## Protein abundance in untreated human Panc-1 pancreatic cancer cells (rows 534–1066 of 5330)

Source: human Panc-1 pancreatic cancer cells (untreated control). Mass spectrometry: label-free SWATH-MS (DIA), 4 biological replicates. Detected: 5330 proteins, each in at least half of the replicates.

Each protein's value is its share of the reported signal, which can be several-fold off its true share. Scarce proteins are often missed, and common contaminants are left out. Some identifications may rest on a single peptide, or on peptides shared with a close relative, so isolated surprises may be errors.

symbol,description,amount (%)
EPRS1,Bifunctional glutamate/proline--tRNA ligase,0.03
SNRPB,Small nuclear ribonucleoprotein-associated proteins B and B',0.03
NSFL1C,NSFL1 cofactor p47,0.03
IARS1,"Isoleucine--tRNA ligase, cytoplasmic",0.03
SNRPD3,Small nuclear ribonucleoprotein Sm D3,0.03
NASP,Nuclear autoantigenic sperm protein,0.03
TXNDC5,Thioredoxin domain-containing protein 5,0.03
DNM1L,Dynamin-1-like protein,0.029
ARL3,ADP-ribosylation factor-like protein 3,0.029
BSG,Basigin,0.029
SNRPD2,Small nuclear ribonucleoprotein Sm D2,0.029
MYO1C,Unconventional myosin-Ic,0.029
LAP3,Cytosol aminopeptidase,0.029
COPB1,Coatomer subunit beta,0.029
PSMA5,Proteasome subunit alpha type-5,0.029
CPT1A,"Carnitine O-palmitoyltransferase 1, liver isoform",0.029
HINT1,Adenosine 5'-monophosphoramidase HINT1,0.029
RAD23B,UV excision repair protein RAD23 homolog B,0.029
OTUB1,Ubiquitin thioesterase OTUB1,0.029
TXNL1,Thioredoxin-like protein 1,0.029
CALU,Calumenin,0.029
HNRNPR,Heterogeneous nuclear ribonucleoprotein R,0.029
EIF4B,Eukaryotic translation initiation factor 4B,0.029
VPS35,Vacuolar protein sorting-associated protein 35,0.029
IDH2,"Isocitrate dehydrogenase [NADP], mitochondrial",0.029
ANP32B,Acidic leucine-rich nuclear phosphoprotein 32 family member B,0.029
ATP5ME,"ATP synthase F(0) complex subunit e, mitochondrial",0.029
TBCK,TBC domain-containing protein kinase-like protein,0.029
PRKCSH,Glucosidase 2 subunit beta,0.028
ALYREF,THO complex subunit 4,0.028
RABL3,Rab-like protein 3,0.028
MCM7,DNA replication licensing factor MCM7,0.028
ATP5PD,"ATP synthase peripheral stalk subunit d, mitochondrial",0.028
ADH5,Alcohol dehydrogenase class-3,0.028
UMPS,Uridine 5'-monophosphate synthase,0.028
FKBP4,Peptidyl-prolyl cis-trans isomerase FKBP4,0.028
CARS1,"Cysteine--tRNA ligase, cytoplasmic",0.028
EIF3I,Eukaryotic translation initiation factor 3 subunit I,0.028
DPP3,Dipeptidyl peptidase 3,0.028
ACTR1A,Alpha-centractin,0.028
ANPEP,Aminopeptidase N,0.027
CD320,CD320 antigen,0.027
ANXA4,Annexin A4,0.027
GSS,Glutathione synthetase,0.027
ZC3H7A,Zinc finger CCCH domain-containing protein 7A,0.027
SRP9,Signal recognition particle 9 kDa protein,0.027
ALDH18A1,Delta-1-pyrroline-5-carboxylate synthase,0.027
SARNP,SAP domain-containing ribonucleoprotein,0.027
CLIC6,Chloride intracellular channel protein 6,0.027
PNP,Purine nucleoside phosphorylase,0.027
CMBL,Carboxymethylenebutenolidase homolog,0.027
PDCD6IP,Programmed cell death 6-interacting protein,0.027
ITGA2,Integrin alpha-2,0.027
TMPO,"Lamina-associated polypeptide 2, isoforms beta/gamma",0.027
ESRRA,Steroid hormone receptor ERR1,0.027
PCMT1,Protein-L-isoaspartate(D-aspartate) O-methyltransferase,0.027
GTPBP4,GTP-binding protein 4,0.027
QARS1,Glutamine--tRNA ligase,0.027
EHD1,EH domain-containing protein 1,0.027
DLST,"Dihydrolipoyllysine-residue succinyltransferase component of 2-oxoglutarate dehydrogenase complex, mitochondrial",0.026
RBBP7,Histone-binding protein RBBP7,0.026
COX5A,"Cytochrome c oxidase subunit 5A, mitochondrial",0.026
PRPF19,Pre-mRNA-processing factor 19,0.026
PSMA3,Proteasome subunit alpha type-3,0.026
PSMB1,Proteasome subunit beta type-1,0.026
AKR1C3,Aldo-keto reductase family 1 member C3,0.026
ESYT1,Extended synaptotagmin-1,0.026
U2AF1L5,Splicing factor U2AF 35 kDa subunit-like protein (U2 small nuclear RNA auxiliary factor 1-like protein 5),0.026
PSAT1,Phosphoserine aminotransferase,0.026
PRMT5,Protein arginine N-methyltransferase 5,0.026
LYPLA1,Acyl-protein thioesterase 1,0.026
SSRP1,FACT complex subunit SSRP1,0.026
TTN,Titin,0.026
PSMD4,26S proteasome non-ATPase regulatory subunit 4,0.026
PUF60,Poly(U)-binding-splicing factor PUF60,0.026
PSME3,Proteasome activator complex subunit 3,0.026
COX6C,Cytochrome c oxidase subunit 6C,0.026
PPP2CB,Serine/threonine-protein phosphatase 2A catalytic subunit beta isoform,0.026
ARPC3,Actin-related protein 2/3 complex subunit 3,0.026
ATAD3A,ATPase family AAA domain-containing protein 3A,0.025
SLC25A18,Mitochondrial glutamate carrier 2,0.025
KPNA1,Importin subunit alpha-5,0.025
PDHA1,"Pyruvate dehydrogenase E1 component subunit alpha, somatic form, mitochondrial",0.025
COPB2,Coatomer subunit beta',0.025
CLTA,Clathrin light chain A,0.025
EIF2S3,Eukaryotic translation initiation factor 2 subunit 3,0.025
COX7A2,"Cytochrome c oxidase subunit 7A2, mitochondrial",0.025
PTBP3,Polypyrimidine tract-binding protein 3,0.025
AKT2,RAC-beta serine/threonine-protein kinase,0.025
PFDN2,Prefoldin subunit 2,0.025
SNU13,NHP2-like protein 1,0.025
PPP2R1A,Serine/threonine-protein phosphatase 2A 65 kDa regulatory subunit A alpha isoform,0.025
NAA15,"N-alpha-acetyltransferase 15, NatA auxiliary subunit",0.025
ARPC2,Actin-related protein 2/3 complex subunit 2,0.025
VMA21,Vacuolar ATPase assembly integral membrane protein VMA21,0.025
HNRNPH3,Heterogeneous nuclear ribonucleoprotein H3,0.025
PPME1,Protein phosphatase methylesterase 1,0.025
AKR1B1,Aldo-keto reductase family 1 member B1,0.025
SNRPE,Small nuclear ribonucleoprotein E,0.025
SF3A3,Splicing factor 3A subunit 3,0.025
GRHPR,Glyoxylate reductase/hydroxypyruvate reductase,0.025
PLS3,Plastin-3,0.025
SPTBN1,"Spectrin beta chain, non-erythrocytic 1",0.025
SERPINH1,Serpin H1,0.024
IPO4,Importin-4,0.024
TXNDC12,Thioredoxin domain-containing protein 12,0.024
RPL28,Large ribosomal subunit protein eL28,0.024
ASNS,Asparagine synthetase [glutamine-hydrolyzing],0.024
MCM2,DNA replication licensing factor MCM2,0.024
ATP2A2,Sarcoplasmic/endoplasmic reticulum calcium ATPase 2,0.024
PCBD1,Pterin-4-alpha-carbinolamine dehydratase,0.024
RPL39,Large ribosomal subunit protein eL39,0.024
BANF1,Barrier-to-autointegration factor,0.024
MCM3,DNA replication licensing factor MCM3,0.024
SF3B3,Splicing factor 3B subunit 3,0.024
SNRPD1,Small nuclear ribonucleoprotein Sm D1,0.024
AIFM1,"Apoptosis-inducing factor 1, mitochondrial",0.024
DYNLL1,"Dynein light chain 1, cytoplasmic",0.024
CUL9,Cullin-9,0.024
ZYX,Zyxin,0.024
BECN1,Beclin-1,0.024
BCCIP,BRCA2 and CDKN1A-interacting protein,0.024
PSMC1,26S proteasome regulatory subunit 4,0.024
APEX1,DNA repair nuclease/redox regulator APEX1,0.024
SF3B1,Splicing factor 3B subunit 1,0.024
COPG1,Coatomer subunit gamma-1,0.024
CAPG,Macrophage-capping protein,0.024
AP3M2,AP-3 complex subunit mu-2,0.024
DEK,Protein DEK,0.024
ACOT7,Cytosolic acyl coenzyme A thioester hydrolase,0.024
EEF1A2,Elongation factor 1-alpha 2,0.024
SCP2,Sterol carrier protein 2,0.024
ETFB,Electron transfer flavoprotein subunit beta,0.024
PGLS,6-phosphogluconolactonase,0.023
GSTM3,Glutathione S-transferase Mu 3,0.023
CACYBP,Calcyclin-binding protein,0.023
SQSTM1,Sequestosome-1,0.023
SNRPA1,U2 small nuclear ribonucleoprotein A',0.023
DNAJB1,DnaJ homolog subfamily B member 1,0.023
CYP1B1,Cytochrome P450 1B1,0.023
CDC37,Hsp90 co-chaperone Cdc37,0.023
PABPC4,Polyadenylate-binding protein 4,0.023
EIF3H,Eukaryotic translation initiation factor 3 subunit H,0.023
RAB2A,Ras-related protein Rab-2A,0.023
UBA2,SUMO-activating enzyme subunit 2,0.023
PLOD2,"Procollagen-lysine,2-oxoglutarate 5-dioxygenase 2",0.023
HDLBP,Vigilin,0.023
UBE2I,SUMO-conjugating enzyme UBC9,0.023
ABCE1,ATP-binding cassette sub-family E member 1,0.023
SRRM2,Serine/arginine repetitive matrix protein 2,0.023
MRPL12,Large ribosomal subunit protein bL12m,0.023
NOP58,Nucleolar protein 58,0.023
LAMP1,Lysosome-associated membrane glycoprotein 1,0.023
AKR1B15,Aldo-keto reductase family 1 member B15,0.023
SH3BGRL3,SH3 domain-binding glutamic acid-rich-like protein 3,0.022
GNPDA1,Glucosamine-6-phosphate deaminase 1,0.022
PRDX4,Peroxiredoxin-4,0.022
CDC42,Cell division control protein 42 homolog,0.022
GLOD4,Glyoxalase domain-containing protein 4,0.022
EIF4H,Eukaryotic translation initiation factor 4H,0.022
SEC11A,Signal peptidase complex catalytic subunit SEC11A,0.022
GUCY1B1,Guanylate cyclase soluble subunit beta-1,0.022
ACP1,Low molecular weight phosphotyrosine protein phosphatase,0.022
GRPEL1,"GrpE protein homolog 1, mitochondrial",0.022
SNRPGP15,Putative small nuclear ribonucleoprotein G-like protein 15,0.022
WDR77,Methylosome protein WDR77,0.022
TNPO1,Transportin-1,0.022
FARSA,Phenylalanine--tRNA ligase alpha subunit,0.022
PSMD14,26S proteasome non-ATPase regulatory subunit 14,0.022
TMEM33,Transmembrane protein 33,0.022
PRPS1,Ribose-phosphate pyrophosphokinase 1,0.022
OSTC,Oligosaccharyltransferase complex subunit OSTC,0.022
SUPT4H1,Transcription elongation factor SPT4,0.022
PARP1,Poly [ADP-ribose] polymerase 1,0.022
NSDHL,"Sterol-4-alpha-carboxylate 3-dehydrogenase, decarboxylating",0.022
PAK2,Serine/threonine-protein kinase PAK 2,0.022
PAK1,Serine/threonine-protein kinase PAK 1,0.022
STAT1,Signal transducer and activator of transcription 1-alpha/beta,0.022
PSME1,Proteasome activator complex subunit 1,0.022
STAT3,Signal transducer and activator of transcription 3,0.022
BUB3,Mitotic checkpoint protein BUB3,0.021
KIF5B,Kinesin-1 heavy chain,0.021
EIF3M,Eukaryotic translation initiation factor 3 subunit M,0.021
RIC8A,Chaperone Ric-8A,0.021
SEPTIN7,Septin-7,0.021
LMNB1,Lamin-B1,0.021
DTYMK,Thymidylate kinase,0.021
FTL,Ferritin light chain,0.021
MTCH2,Mitochondrial carrier homolog 2,0.021
MKI67,Proliferation marker protein Ki-67,0.021
ARPC5,Actin-related protein 2/3 complex subunit 5,0.021
G3BP1,Ras GTPase-activating protein-binding protein 1,0.021
SF3B2,Splicing factor 3B subunit 2,0.021
UAP1,UDP-N-acetylhexosamine pyrophosphorylase,0.021
LASP1,LIM and SH3 domain protein 1,0.021
DDX46,Probable ATP-dependent RNA helicase DDX46,0.021
MTHFD2,"Bifunctional methylenetetrahydrofolate dehydrogenase/cyclohydrolase, mitochondrial",0.021
TGM2,Protein-glutamine gamma-glutamyltransferase 2,0.021
MRPL17,Large ribosomal subunit protein bL17m,0.021
THBS1,Thrombospondin-1,0.021
NDUFS3,"NADH dehydrogenase [ubiquinone] iron-sulfur protein 3, mitochondrial",0.021
KPNA3,Importin subunit alpha-4,0.021
DDB1,DNA damage-binding protein 1,0.021
AHSA1,Activator of 90 kDa heat shock protein ATPase homolog 1,0.02
STT3A,Dolichyl-diphosphooligosaccharide--protein glycosyltransferase subunit STT3A,0.02
SLC25A1,"Tricarboxylate transport protein, mitochondrial",0.02
RRM1,Ribonucleoside-diphosphate reductase large subunit,0.02
SGTA,Small glutamine-rich tetratricopeptide repeat-containing protein alpha,0.02
EIF4E,Eukaryotic translation initiation factor 4E,0.02
DHX15,ATP-dependent RNA helicase DHX15,0.02
ANXA6,Annexin A6,0.02
RRM2,Ribonucleoside-diphosphate reductase subunit M2,0.02
PSMC5,26S proteasome regulatory subunit 8,0.02
KMT2C,Histone-lysine N-methyltransferase 2C,0.02
EIF2A,Eukaryotic translation initiation factor 2A,0.02
COX7C,"Cytochrome c oxidase subunit 7C, mitochondrial",0.02
PSMB7,Proteasome subunit beta type-7,0.02
NOP56,Nucleolar protein 56,0.02
MYBBP1A,Myb-binding protein 1A,0.02
MCM6,DNA replication licensing factor MCM6,0.02
OGDH,2-oxoglutarate dehydrogenase complex component E1,0.02
SRSF9,Serine/arginine-rich splicing factor 9,0.02
TIMM13,Mitochondrial import inner membrane translocase subunit Tim13,0.02
ANLN,Anillin,0.02
RPS24,Small ribosomal subunit protein eS24,0.02
DECR1,"2,4-dienoyl-CoA reductase [(3E)-enoyl-CoA-producing], mitochondrial",0.019
GYG1,Glycogenin-1,0.019
CBR1,Carbonyl reductase [NADPH] 1,0.019
RBM4B,RNA-binding protein 4B,0.019
ARPC5L,Actin-related protein 2/3 complex subunit 5-like protein,0.019
SAE1,SUMO-activating enzyme subunit 1,0.019
MAP4,Microtubule-associated protein 4,0.019
PDAP1,28 kDa heat- and acid-stable phosphoprotein,0.019
EHD3,EH domain-containing protein 3,0.019
AKAP12,A-kinase anchor protein 12,0.019
SRI,Sorcin,0.019
PGM1,Phosphoglucomutase-1,0.019
CSDE1,Cold shock domain-containing protein E1,0.019
EIF3D,Eukaryotic translation initiation factor 3 subunit D,0.019
NOP2,28S rRNA (cytosine(4447)-C(5))-methyltransferase,0.019
KARS1,Lysine--tRNA ligase,0.019
PITPNB,Phosphatidylinositol transfer protein beta isoform,0.019
PEPD,Xaa-Pro dipeptidase,0.019
HNRNPLL,Heterogeneous nuclear ribonucleoprotein L-like,0.019
HNRNPA0,Heterogeneous nuclear ribonucleoprotein A0,0.019
ALDH1B1,"Aldehyde dehydrogenase X, mitochondrial",0.019
COX6B1,Cytochrome c oxidase subunit 6B1,0.019
ATP5F1E,"ATP synthase F(1) complex subunit epsilon, mitochondrial",0.019
TWF1,Twinfilin-1,0.019
PSMD1,26S proteasome non-ATPase regulatory subunit 1,0.019
YARS1,"Tyrosine--tRNA ligase, cytoplasmic",0.019
RBM14,RNA-binding protein 14,0.019
SSR3,Translocon-associated protein subunit gamma,0.019
TBCB,Tubulin-folding cofactor B,0.019
XPO1,Exportin-1,0.019
ELOC,Elongin-C,0.019
ATP2A3,Sarcoplasmic/endoplasmic reticulum calcium ATPase 3,0.019
FEN1,Flap endonuclease 1,0.019
PPP1CA,Serine/threonine-protein phosphatase PP1-alpha catalytic subunit,0.019
SUPT5H,Transcription elongation factor SPT5,0.019
AIP,AH receptor-interacting protein,0.019
AIMP2,Aminoacyl tRNA synthase complex-interacting multifunctional protein 2,0.019
LSM3,U6 snRNA-associated Sm-like protein LSm3,0.019
CKAP4,Cytoskeleton-associated protein 4,0.019
FXR2,RNA-binding protein FXR2,0.019
APEH,Acylamino-acid-releasing enzyme,0.019
U2AF2,Splicing factor U2AF 65 kDa subunit,0.019
GNB1,Guanine nucleotide-binding protein G(I)/G(S)/G(T) subunit beta-1,0.019
NXN,Nucleoredoxin,0.019
AP2B1,AP-2 complex subunit beta,0.019
DHX30,ATP-dependent RNA helicase DHX30,0.019
NUDT21,Cleavage and polyadenylation specificity factor subunit 5,0.018
EIF3L,Eukaryotic translation initiation factor 3 subunit L,0.018
HPRT1,Hypoxanthine-guanine phosphoribosyltransferase,0.018
COQ6,"Ubiquinone biosynthesis monooxygenase COQ6, mitochondrial",0.018
HNRNPA3,Heterogeneous nuclear ribonucleoprotein A3,0.018
TARDBP,TAR DNA-binding protein 43,0.018
DLD,"Dihydrolipoyl dehydrogenase, mitochondrial",0.018
ISYNA1,Inositol-3-phosphate synthase 1,0.018
TMEM109,Voltage-gated monoatomic cation channel TMEM109,0.018
SEC31A,Protein transport protein Sec31A,0.018
HNRNPUL2,Heterogeneous nuclear ribonucleoprotein U-like protein 2,0.018
SRPRB,Signal recognition particle receptor subunit beta,0.018
AARD,Alanine- and arginine-rich domain-containing protein,0.018
PFDN6,Prefoldin subunit 6,0.018
TFAM,"Transcription factor A, mitochondrial",0.018
HSD17B4,Peroxisomal multifunctional enzyme type 2,0.018
PRPF8,Pre-mRNA-processing-splicing factor 8,0.018
ZPR1,Zinc finger protein ZPR1,0.018
IGF2R,Cation-independent mannose-6-phosphate receptor,0.018
SUPT16H,FACT complex subunit SPT16,0.018
TMX1,Thioredoxin-related transmembrane protein 1,0.018
AARS1,"Alanine--tRNA ligase, cytoplasmic",0.018
ELOB,Elongin-B,0.018
GPD1L,Glycerol-3-phosphate dehydrogenase 1-like protein,0.018
BTF3,Transcription factor BTF3,0.018
RNPEP,Aminopeptidase B,0.018
COPG2,Coatomer subunit gamma-2,0.018
BAG6,Large proline-rich protein BAG6,0.018
DRG1,Developmentally-regulated GTP-binding protein 1,0.018
PFKFB2,"6-phosphofructo-2-kinase/fructose-2,6-bisphosphatase 2",0.018
DYNLRB1,Dynein light chain roadblock-type 1,0.018
CHORDC1,Cysteine and histidine-rich domain-containing protein 1,0.018
NT5E,5'-nucleotidase,0.018
SLC25A11,Mitochondrial 2-oxoglutarate/malate carrier protein,0.018
USP5,Ubiquitin carboxyl-terminal hydrolase 5,0.018
PSMD3,26S proteasome non-ATPase regulatory subunit 3,0.018
AASDHPPT,L-aminoadipate-semialdehyde dehydrogenase-phosphopantetheinyl transferase,0.018
LRRC47,Leucine-rich repeat-containing protein 47,0.017
RPL37A,Large ribosomal subunit protein eL43,0.017
RAB1C,Putative Ras-related protein Rab-1C,0.017
KHDRBS1,"KH domain-containing, RNA-binding, signal transduction-associated protein 1",0.017
ERP29,Endoplasmic reticulum resident protein 29,0.017
ESD,S-formylglutathione hydrolase,0.017
AKR1A1,Aldo-keto reductase family 1 member A1,0.017
PSMD8,26S proteasome non-ATPase regulatory subunit 8,0.017
PARVB,Beta-parvin,0.017
YTHDF3,YTH domain-containing family protein 3,0.017
ATP1A2,Sodium/potassium-transporting ATPase subunit alpha-2,0.017
PFAS,Phosphoribosylformylglycinamidine synthase,0.017
RBM39,RNA-binding protein 39,0.017
TUT7,Terminal uridylyltransferase 7,0.017
RIMOC1,RAB7A-interacting MON1-CCZ1 complex subunit 1,0.017
GFM1,"Elongation factor G, mitochondrial",0.017
CPNE1,Copine-1,0.017
SURF4,Surfeit locus protein 4,0.017
MVP,Major vault protein,0.017
ACO2,"Aconitate hydratase, mitochondrial",0.017
API5,Apoptosis inhibitor 5,0.017
TM9SF4,Transmembrane 9 superfamily member 4,0.017
STRAP,Serine-threonine kinase receptor-associated protein,0.017
ADIPOQ,Adiponectin,0.017
MOGS,Mannosyl-oligosaccharide glucosidase,0.017
RANGAP1,Ran GTPase-activating protein 1,0.017
NDUFV2,"NADH dehydrogenase [ubiquinone] flavoprotein 2, mitochondrial",0.017
POR,NADPH--cytochrome P450 reductase,0.017
GSPT1,Eukaryotic peptide chain release factor GTP-binding subunit ERF3A,0.017
FH,"Fumarate hydratase, mitochondrial",0.017
SPCS2,Signal peptidase complex subunit 2,0.017
MAPRE1,Microtubule-associated protein RP/EB family member 1,0.017
RPL26,Large ribosomal subunit protein uL24,0.017
MRPS34,Small ribosomal subunit protein mS34,0.017
ABCF1,ATP-binding cassette sub-family F member 1,0.017
EPHA2,Ephrin type-A receptor 2,0.017
TOMM70,Mitochondrial import receptor subunit TOM70,0.017
LXN,Latexin,0.017
HDAC1,Histone deacetylase 1,0.017
TM9SF3,Transmembrane 9 superfamily member 3,0.017
PSMB3,Proteasome subunit beta type-3,0.017
PABPN1,Polyadenylate-binding protein 2,0.017
TCEA1,Transcription elongation factor A protein 1,0.017
AP3B1,AP-3 complex subunit beta-1,0.017
ANXA11,Annexin A11,0.017
ATP1A1,Sodium/potassium-transporting ATPase subunit alpha-1,0.017
TOP1,DNA topoisomerase 1,0.017
UAP1L1,UDP-N-acetylhexosamine pyrophosphorylase-like protein 1,0.017
BCAP31,B-cell receptor-associated protein 31,0.017
FABP4,"Fatty acid-binding protein, adipocyte",0.016
SAR1A,Small COPII coat GTPase SAR1A,0.016
VPS26A,Vacuolar protein sorting-associated protein 26A,0.016
PTMA,Prothymosin alpha,0.016
H1-0,Histone H1.0,0.016
UBE2S,Ubiquitin-conjugating enzyme E2 S,0.016
SUMO1,Small ubiquitin-related modifier 1,0.016
ATP1A3,Sodium/potassium-transporting ATPase subunit alpha-3,0.016
CMPK1,UMP-CMP kinase,0.016
DHCR7,7-dehydrocholesterol reductase,0.016
PMPCA,Mitochondrial-processing peptidase subunit alpha,0.016
BAG2,BAG family molecular chaperone regulator 2,0.016
SRRT,Serrate RNA effector molecule homolog,0.016
SAFB2,Scaffold attachment factor B2,0.016
ITGAV,Integrin alpha-V,0.016
PDCD10,Programmed cell death protein 10,0.016
HP1BP3,Heterochromatin protein 1-binding protein 3,0.016
ERGIC1,Endoplasmic reticulum-Golgi intermediate compartment protein 1,0.016
PSMD9,26S proteasome non-ATPase regulatory subunit 9,0.016
LETM1,Mitochondrial proton/calcium exchanger protein,0.016
BAG3,BAG family molecular chaperone regulator 3,0.016
UQCRFS1,"Cytochrome b-c1 complex subunit Rieske, mitochondrial",0.016
PFDN1,Prefoldin subunit 1,0.016
ETFA,"Electron transfer flavoprotein subunit alpha, mitochondrial",0.016
ADK,Adenosine kinase,0.016
ACADM,"Medium-chain specific acyl-CoA dehydrogenase, mitochondrial",0.016
NSUN2,RNA cytosine C(5)-methyltransferase NSUN2,0.016
DDX11L8,Putative ATP-dependent DNA helicase DDX11-like protein 8,0.016
TRMT112,Multifunctional methyltransferase subunit TRM112-like protein,0.016
MCM5,DNA replication licensing factor MCM5,0.016
DNAJA1,DnaJ homolog subfamily A member 1,0.016
RSU1,Ras suppressor protein 1,0.016
HYI,Putative hydroxypyruvate isomerase,0.016
PGP,Glycerol-3-phosphate phosphatase,0.016
UQCRH,"Cytochrome b-c1 complex subunit 6, mitochondrial",0.016
SNRNP70,U1 small nuclear ribonucleoprotein 70 kDa,0.016
ADSS2,Adenylosuccinate synthetase isozyme 2,0.016
CA8,Carbonic anhydrase-related protein,0.016
UPF1,Regulator of nonsense transcripts 1,0.016
PAXBP1,PAX3- and PAX7-binding protein 1,0.016
PSMD12,26S proteasome non-ATPase regulatory subunit 12,0.016
LSM7,U6 snRNA-associated Sm-like protein LSm7,0.016
HSPBP1,Hsp70-binding protein 1,0.016
NUP107,Nuclear pore complex protein Nup107,0.016
RPS27,Small ribosomal subunit protein eS27,0.016
ACAA2,"3-ketoacyl-CoA thiolase, mitochondrial",0.016
SEC23IP,SEC23-interacting protein,0.016
VPS29,Vacuolar protein sorting-associated protein 29,0.016
ATP5PB,"ATP synthase peripheral stalk subunit b, mitochondrial",0.015
CNN2,Calponin-2,0.015
LMAN1,Protein ERGIC-53,0.015
MAT2B,Methionine adenosyltransferase 2 subunit beta,0.015
NEDD8,Ubiquitin-like protein NEDD8,0.015
SMAD2,Mothers against decapentaplegic homolog 2,0.015
PSMB5,Proteasome subunit beta type-5,0.015
FKBP3,Peptidyl-prolyl cis-trans isomerase FKBP3,0.015
STAU1,Double-stranded RNA-binding protein Staufen homolog 1,0.015
AK1,Adenylate kinase isoenzyme 1,0.015
SSB,Lupus La protein,0.015
GNE,Bifunctional UDP-N-acetylglucosamine 2-epimerase/N-acetylmannosamine kinase,0.015
NSF,Vesicle-fusing ATPase,0.015
SLC25A13,"Electrogenic aspartate/glutamate antiporter SLC25A13, mitochondrial",0.015
UPP1,Uridine phosphorylase 1,0.015
PFDN4,Prefoldin subunit 4,0.015
EWSR1,RNA-binding protein EWS,0.015
NDUFA4,Cytochrome c oxidase subunit NDUFA4,0.015
PDHB,"Pyruvate dehydrogenase E1 component subunit beta, mitochondrial",0.015
SEC13,Protein SEC13 homolog,0.015
RSL1D1,Ribosomal L1 domain-containing protein 1,0.015
EPB41L3,Band 4.1-like protein 3,0.015
PES1,Pescadillo homolog,0.015
UBE2K,Ubiquitin-conjugating enzyme E2 K,0.015
DDX27,Probable ATP-dependent RNA helicase DDX27,0.015
CAPZA2,F-actin-capping protein subunit alpha-2,0.015
WARS1,"Tryptophan--tRNA ligase, cytoplasmic",0.015
ERLIN1,Erlin-1,0.015
NANS,N-acetylneuraminate-9-phosphate synthase,0.015
SARS2,"Serine--tRNA ligase, mitochondrial",0.015
DAD1,Dolichyl-diphosphooligosaccharide--protein glycosyltransferase subunit DAD1,0.015
MRPS23,Small ribosomal subunit protein mS23,0.015
AIMP1,Aminoacyl tRNA synthase complex-interacting multifunctional protein 1,0.015
REEP5,Receptor expression-enhancing protein 5,0.015
SF3A1,Splicing factor 3A subunit 1,0.015
DDX47,Probable ATP-dependent RNA helicase DDX47,0.015
RAB5C,Ras-related protein Rab-5C,0.015
IGF2BP3,Insulin-like growth factor 2 mRNA-binding protein 3,0.015
DNAJC9,DnaJ homolog subfamily C member 9,0.015
UBE2L3,Ubiquitin-conjugating enzyme E2 L3,0.015
GMFB,Glia maturation factor beta,0.015
DSEL,Dermatan-sulfate epimerase-like protein,0.015
AKAP17A,A-kinase anchor protein 17A,0.015
SEC23A,Protein transport protein Sec23A,0.015
LARS1,"Leucine--tRNA ligase, cytoplasmic",0.015
RHPN2,Rhophilin-2,0.015
IDE,Insulin-degrading enzyme,0.015
UFM1,Ubiquitin-fold modifier 1,0.015
GNS,N-acetylglucosamine-6-sulfatase,0.015
DNPH1,5-hydroxymethyl-dUMP N-hydrolase,0.015
STOM,Stomatin,0.015
IDH3A,"Isocitrate dehydrogenase [NAD] subunit alpha, mitochondrial",0.015
RRP12,RRP12-like protein,0.015
ATP5MK,"ATP synthase F(0) complex subunit k, mitochondrial",0.015
HMGB1,High mobility group protein B1,0.015
TP53I3,Quinone oxidoreductase PIG3,0.015
SEC22B,Vesicle-trafficking protein SEC22b,0.015
SH3BGRL,Adapter SH3BGRL,0.015
SYPL1,Synaptophysin-like protein 1,0.015
LTA4H,Leukotriene A-4 hydrolase,0.015
TCEAL1,Transcription elongation factor A protein-like 1,0.015
PHLDA2,Pleckstrin homology-like domain family A member 2,0.014
DBN1,Drebrin,0.014
PSMD5,26S proteasome non-ATPase regulatory subunit 5,0.014
SDHB,"Succinate dehydrogenase [ubiquinone] iron-sulfur subunit, mitochondrial",0.014
COMT,Catechol O-methyltransferase,0.014
ERP44,Endoplasmic reticulum resident protein 44,0.014
DNM2,Dynamin-2,0.014
PFDN5,Prefoldin subunit 5,0.014
HDGF,Hepatoma-derived growth factor,0.014
DDX10,Probable ATP-dependent RNA helicase DDX10,0.014
NAMPT,Nicotinamide phosphoribosyltransferase,0.014
PPP2CA,Serine/threonine-protein phosphatase 2A catalytic subunit alpha isoform,0.014
NRAS,GTPase NRas,0.014
C11orf98,Uncharacterized protein C11orf98,0.014
RCC1,Regulator of chromosome condensation,0.014
MT-ATP6,ATP synthase F(0) complex subunit a,0.014
CTSB,Cathepsin B,0.014
TOMM22,Mitochondrial import receptor subunit TOM22 homolog,0.014
GTF2I,General transcription factor II-I,0.014
AHNAK2,Protein AHNAK2,0.014
MFGE8,Lactadherin,0.014
FKBP2,Peptidyl-prolyl cis-trans isomerase FKBP2,0.014
TOR1AIP1,Torsin-1A-interacting protein 1,0.014
CHCHD2,Coiled-coil-helix-coiled-coil-helix domain-containing protein 2,0.014
SWAP70,Switch-associated protein 70,0.014
NAV1,Neuron navigator 1,0.014
TMCO1,Calcium load-activated calcium channel,0.014
CRIP2,Cysteine-rich protein 2,0.014
HSD17B12,Very-long-chain 3-oxoacyl-CoA reductase,0.014
PGAM5,"Serine/threonine-protein phosphatase PGAM5, mitochondrial",0.014
PI4KA,Phosphatidylinositol 4-kinase alpha,0.014
ACADVL,"Very long-chain specific acyl-CoA dehydrogenase, mitochondrial",0.014
HUWE1,E3 ubiquitin-protein ligase HUWE1,0.014
JPT1,Jupiter microtubule associated homolog 1,0.014
MAGOH,Protein mago nashi homolog,0.014
IGF2BP1,Insulin-like growth factor 2 mRNA-binding protein 1,0.014
KTN1,Kinectin,0.014
RPA1,Replication protein A 70 kDa DNA-binding subunit,0.014
ANP32E,Acidic leucine-rich nuclear phosphoprotein 32 family member E,0.014
CLTB,Clathrin light chain B,0.014
ARPC1B,Actin-related protein 2/3 complex subunit 1B,0.014
STX17,Syntaxin-17,0.014
CSNK2A1,Casein kinase II subunit alpha,0.014
UGP2,UTP--glucose-1-phosphate uridylyltransferase,0.014
FLII,Protein flightless-1 homolog,0.014
EDF1,Endothelial differentiation-related factor 1,0.014
DNAJC8,DnaJ homolog subfamily C member 8,0.014
XRN2,5'-3' exoribonuclease 2,0.014
SAMM50,Sorting and assembly machinery component 50 homolog,0.014
IDH1,Isocitrate dehydrogenase [NADP] cytoplasmic,0.014
STUB1,E3 ubiquitin-protein ligase CHIP,0.014
HEXB,Beta-hexosaminidase subunit beta,0.014
MCTS1,Malignant T-cell-amplified sequence 1,0.014
CEPT1,Choline/ethanolaminephosphotransferase 1,0.014
TPM1,Tropomyosin alpha-1 chain,0.014
TRA2B,Transformer-2 protein homolog beta,0.014
OCIAD1,OCIA domain-containing protein 1,0.014
YWHAH,14-3-3 protein eta,0.014
SNRPA,U1 small nuclear ribonucleoprotein A,0.014
EMD,Emerin,0.014
EGFR,Epidermal growth factor receptor,0.014
CTPS2,CTP synthase 2,0.014
PFKFB3,"6-phosphofructo-2-kinase/fructose-2,6-bisphosphatase 3",0.013
COX5B,"Cytochrome c oxidase subunit 5B, mitochondrial",0.013
CISD2,CDGSH iron-sulfur domain-containing protein 2,0.013
TPD52,Tumor protein D52,0.013
SNX12,Sorting nexin-12,0.013